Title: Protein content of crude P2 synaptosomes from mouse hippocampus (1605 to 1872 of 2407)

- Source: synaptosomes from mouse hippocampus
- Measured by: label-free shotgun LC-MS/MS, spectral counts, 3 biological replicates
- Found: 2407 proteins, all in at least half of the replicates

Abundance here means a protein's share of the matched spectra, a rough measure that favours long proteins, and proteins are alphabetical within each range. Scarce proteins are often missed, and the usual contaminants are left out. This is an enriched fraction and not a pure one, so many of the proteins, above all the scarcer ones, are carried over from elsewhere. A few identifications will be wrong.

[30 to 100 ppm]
- Abcd3	usual location: peroxisome
- Acat2	usual location: cytoplasm and cytosol
- Acox1	usual location: peroxisome
- Acp2	usual location: lysosome
- Acsf3	usual location: mitochondrion
- Acyp1
- Adck1	usual location: mitochondrion
- Adk	usual location: nucleus and cytoplasm
- Afdn	usual location: cell junction and adherens junction
- Agap2	usual location: cytoplasm and nucleus
- Akap12	usual location: cytoplasm and cytoskeleton
- Akap7	usual location: lateral cell membrane
- Apool	usual location: mitochondrion
- Arhgap39	usual location: nucleus
- Arhgdib	usual location: cytoplasm and cytosol
- Asap1	usual location: cytoplasm and membrane
- Atp6ap2	usual location: endoplasmic reticulum and lysosome
- Atp8a1	usual location: cytoplasmic vesicle and secretory vesicle
- Atpaf1	usual location: mitochondrion
- B3gat3	usual location: Golgi
- Bag6	usual location: cytoplasm and cytosol
- Bax	usual location: mitochondrion and cytoplasm
- Bckdk	usual location: mitochondrion
- Bnip1	usual location: endoplasmic reticulum and mitochondrion
- Borcs5	usual location: lysosome
- Cap2	usual location: cell membrane
- Ccdc93	usual location: early endosome
- Ccsap	usual location: cytoplasm and cytoskeleton
- Cd200	usual location: cell membrane
- Cd38	usual location: membrane
- Cd99l2	usual location: cell membrane and cell junction
- Cdc42ep4	usual location: endomembrane system and cytoplasm
- Chchd1	usual location: mitochondrion and nucleus
- Chchd4	usual location: mitochondrion
- Chmp2a	usual location: late endosome membrane and cytoplasm
- Clic4	usual location: cytoplasm and cytoskeleton
- Clmn	usual location: membrane and cytoplasm
- Clptm1	usual location: membrane
- Clvs2	usual location: Golgi and early endosome membrane
- Cmtm5	usual location: membrane
- Cnih2	usual location: endoplasmic reticulum and postsynaptic density
- Cntnap2	usual location: membrane and cell projection
- Coa3	usual location: mitochondrion
- Commd3	usual location: cytoplasm and nucleus
- Cops7b	usual location: cytoplasm and nucleus
- Copz1	usual location: cytoplasm and Golgi
- Coq4	usual location: mitochondrion
- Cpd	usual location: cell membrane
- Cpox	usual location: mitochondrion
- Creld2	usual location: endoplasmic reticulum
- Cryl1	usual location: cytoplasm
- Cst3	usual location: secreted
- Cul3	usual location: nucleus and Golgi
- Cyp51a1	usual location: endoplasmic reticulum and microsome membrane
- Cyth2	usual location: cell membrane and cytoplasm
- Daam1	usual location: cytoplasm and cytoskeleton
- Dag1	usual location: secreted and extracellular space
- Dcun1d1	usual location: nucleus and cytoplasm
- Denr	usual location: cytoplasm
- Dhrs7b	usual location: endoplasmic reticulum
- Dnaja1	usual location: membrane and cytoplasm
- Dner	usual location: cell membrane
- Dpm1	usual location: endoplasmic reticulum
- Dpp3	usual location: cytoplasm and cytosol
- Dpy30	usual location: nucleus and Golgi
- Dync1i1	usual location: cytoplasm and chromosome
- Ears2	usual location: mitochondrion
- Eef1a2	usual location: endoplasmic reticulum
- Efr3b	usual location: cell membrane and cytoplasm
- Ehd4	usual location: early endosome membrane and recycling endosome membrane
- Eif4a2
- Eif5	usual location: cytoplasm
- Emd	usual location: nucleus
- Entpd2	usual location: cell membrane
- Fam131b
- Farp1	usual location: cell membrane and synapse
- Fbxo41
- Fgfr1op2	usual location: cytoplasm
- Fibp	usual location: nucleus and endomembrane system
- Fkbp1a	usual location: cytoplasm and cytosol
- Fmnl2
- Frrs1l	usual location: cell membrane and synapse
- Fxyd7	usual location: cell membrane
- Gcat	usual location: mitochondrion and nucleus
- Gde1	usual location: cell membrane and cytoplasmic vesicle membrane
- Gfm1	usual location: mitochondrion
- Gldc	usual location: mitochondrion
- Golt1b	usual location: Golgi
- Gosr1	usual location: Golgi
- Gpx1	usual location: cytoplasm and mitochondrion
- Gpx4	usual location: mitochondrion and cytoplasm
- Grhpr
- Grin1	usual location: cell membrane and postsynaptic cell membrane
- Grsf1	usual location: mitochondrion
- H2ax	usual location: nucleus and chromosome
- Hagh	usual location: mitochondrion and cytoplasm
- Hars2	usual location: mitochondrion
- Hebp1	usual location: cytoplasm
- Hexb	usual location: lysosome and cytoplasmic vesicle
- Hnrnpk	usual location: cytoplasm and nucleus
- Impact	usual location: cytoplasm
- Isca1	usual location: mitochondrion
- Kpna4	usual location: cytoplasm and nucleus
- Kpna6/Kpna1	usual location: cytoplasm
- Lamp2	usual location: lysosome and endosome membrane
- Larp1	usual location: cytoplasm and cytoplasmic granule
- Lclat1	usual location: endoplasmic reticulum
- Lta4h	usual location: cytoplasm
- Lzic
- Lztfl1	usual location: cytoplasm
- M6pr	usual location: lysosome
- Madd	usual location: cell membrane and cytoplasm
- Map1lc3a	usual location: endomembrane system and cytoplasmic vesicle
- Map1s	usual location: nucleus and cytoplasm
- Mark4	usual location: cytoplasm and cytoskeleton
- Mars2	usual location: mitochondrion
- Mavs	usual location: mitochondrion and peroxisome
- Megf9	usual location: membrane
- Mesd	usual location: endoplasmic reticulum
- Miga2	usual location: mitochondrion
- Mlec	usual location: endoplasmic reticulum
- Mmgt1	usual location: endoplasmic reticulum and Golgi
- Mogs	usual location: endoplasmic reticulum
- Mrpl17	usual location: mitochondrion
- Mrpl18	usual location: mitochondrion
- Mrpl20	usual location: mitochondrion
- Mrpl23	usual location: mitochondrion
- Mrpl32	usual location: mitochondrion
- Mrpl41	usual location: mitochondrion
- Mrpl43	usual location: mitochondrion
- Mrpl45	usual location: mitochondrion
- Mrpl48	usual location: mitochondrion
- Mrpl53	usual location: mitochondrion
- Mrpl58	usual location: mitochondrion
- Mrps16	usual location: mitochondrion
- Mrps17	usual location: mitochondrion
- Mrps21	usual location: mitochondrion
- Mrps5	usual location: mitochondrion
- Mrps9	usual location: mitochondrion
- Mtif3	usual location: mitochondrion
- Myh14
- Nacad	usual location: cytoplasm and nucleus
- Nadk2	usual location: mitochondrion
- Ndufaf6	usual location: mitochondrion
- Nectin1	usual location: cell membrane and cell junction
- Nedd8	usual location: nucleus
- Nit1	usual location: mitochondrion and cytoplasm
- Nomo1	usual location: endoplasmic reticulum
- Nrn1	usual location: cell membrane and synapse
- Nubpl	usual location: mitochondrion
- Nudt16	usual location: nucleus and nucleolus
- Pacs1	usual location: Golgi
- Paics
- Paip1	usual location: cytoplasm
- Palm3	usual location: cytoplasm and cell membrane
- Pbxip1	usual location: cytoplasm and cytoskeleton
- Pcp4
- Pcyox1	usual location: lysosome
- Pdcd5
- Pef1	usual location: cytoplasm and endoplasmic reticulum
- Pfdn1
- Pfdn2	usual location: nucleus and cytoplasm
- Pgrmc2	usual location: membrane and nucleus
- Pin1	usual location: nucleus and cytoplasm
- Pip4k2a	usual location: cell membrane and nucleus
- Pkp4	usual location: cell junction and desmosome
- Plbd2	usual location: lysosome
- Pmm1	usual location: cytoplasm
- Ppif	usual location: mitochondrion
- Ppp5c	usual location: nucleus and cytoplasm
- Prkacb	usual location: cytoplasm and cell membrane
- Prkar1b	usual location: cell membrane
- Prrt3	usual location: membrane
- Psat1
- Psph	usual location: cytoplasm and cytosol
- Ptn	usual location: secreted
- Purb	usual location: nucleus
- Qki	usual location: cytoplasm and nucleus
- Rab23	usual location: cell membrane and cytoplasm
- Rab4a	usual location: membrane and cytoplasm
- Rab8b	usual location: cell membrane and cytoplasmic vesicle
- Rad23b	usual location: nucleus and cytoplasm
- Ran	usual location: nucleus and cytoplasm
- Rapgef4	usual location: cytoplasm and membrane
- Rgs7bp	usual location: nucleus and cytoplasm
- Rida	usual location: cytoplasm and nucleus
- Rnf11	usual location: early endosome and recycling endosome
- Rpl11	usual location: nucleus and nucleolus
- Rpl13a	usual location: cytoplasm
- Rpl14	usual location: cytoplasm
- Rpl21	usual location: cytoplasm and cytosol
- Rpl27	usual location: cytoplasm and cytosol
- Rpl27a	usual location: cytoplasm
- Rpl3	usual location: nucleus and nucleolus
- Rpl32	usual location: cytoplasm
- Rpl8	usual location: cytoplasm
- Rps11	usual location: cytoplasm and nucleus
- Rps14	usual location: cytoplasm and nucleus
- Rps28	usual location: cytoplasm and cytosol
- Rps4x	usual location: cytoplasm and nucleus
- Rps6	usual location: cytoplasm and nucleus
- Rps9	usual location: cytoplasm and nucleus
- Rras2	usual location: cell membrane and Golgi
- Rundc3a
- Scg3	usual location: cytoplasmic vesicle and secretory vesicle
- Scn1b	usual location: cell membrane and perikaryon
- Scoc	usual location: Golgi and cytoplasm
- Sdc4	usual location: membrane and secreted
- Sec61a1	usual location: endoplasmic reticulum
- Sec62	usual location: endoplasmic reticulum
- Sgtb
- Sh3bgrl3	usual location: cytoplasm and cytosol
- Shank3	usual location: cytoplasm and synapse
- Shroom2	usual location: apical cell membrane and cell junction
- Skt	usual location: cytoplasm and cytoskeleton
- Slc25a20	usual location: mitochondrion
- Slc2a13	usual location: cell membrane
- Slc39a10	usual location: cell membrane and apical cell membrane
- Slk	usual location: cytoplasm
- Snapin	usual location: membrane and cytoplasm
- Snf8	usual location: cytoplasm and endosome membrane
- Snx12	usual location: membrane
- Snx3	usual location: early endosome and cytoplasmic vesicle
- Sort1	usual location: Golgi and endosome membrane
- Spg7	usual location: mitochondrion
- Sphkap	usual location: cytoplasm
- Spryd4
- Sri	usual location: cytoplasm and sarcoplasmic reticulum membrane
- Srr
- Ssr4	usual location: endoplasmic reticulum
- Sst	usual location: secreted
- Stim1	usual location: cell membrane and endoplasmic reticulum
- Strn4	usual location: cytoplasm and membrane
- Stub1	usual location: cytoplasm and nucleus
- Stx17	usual location: endoplasmic reticulum and smooth endoplasmic reticulum membrane
- Stx5	usual location: endoplasmic reticulum and Golgi
- Sult4a1	usual location: cytoplasm
- Tamm41	usual location: mitochondrion
- Tesc	usual location: nucleus and cytoplasm
- Tgoln1	usual location: cell membrane and Golgi
- Them6	usual location: secreted
- Timm8a1	usual location: mitochondrion
- Tjp1	usual location: cell membrane and cell junction
- Tk2	usual location: mitochondrion
- Tm9sf4	usual location: membrane and Golgi
- Tmed9	usual location: endoplasmic reticulum and Golgi
- Tmeff1	usual location: cell membrane
- Tmem109	usual location: nucleus and endoplasmic reticulum
- Tmem14c	usual location: mitochondrion
- Tmem30a	usual location: membrane and cell membrane
- Tmod1	usual location: cytoplasm and cytoskeleton
- Tnfaip8l2	usual location: cytoplasm and nucleus
- Tnik	usual location: nucleus and cytoplasm
- Txndc12	usual location: endoplasmic reticulum
- Uap1l1/Uap1
- Ube2o	usual location: cytoplasm and nucleus
- Ube2v2
- Ubl4a	usual location: cytoplasm and cytosol
- Vamp7	usual location: cytoplasmic vesicle and secretory vesicle membrane
- Vat1l
- Vmp1	usual location: endoplasmic reticulum and cell membrane
- Vps16	usual location: late endosome membrane and lysosome
- Vps25	usual location: cytoplasm and endosome membrane
- Vps26b	usual location: cytoplasm and membrane
- Vps29	usual location: cytoplasm and membrane
- Vps33b	usual location: late endosome membrane and lysosome
- Vps37b	usual location: late endosome membrane
- Yars2	usual location: mitochondrion